Title: BMP 32:0

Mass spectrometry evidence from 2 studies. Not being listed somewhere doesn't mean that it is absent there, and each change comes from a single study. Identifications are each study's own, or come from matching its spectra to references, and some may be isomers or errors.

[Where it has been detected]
- BT-549 cells (Homo sapiens): 1 study
- entorhinal cortex (Mus musculus): 1 study
- primary visual cortex (Mus musculus): 1 study

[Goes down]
- ACSL1 siRNA vs non-targeting siRNA, both with vehicle — human BT-549 breast cancer cells — 2.7x (n=3)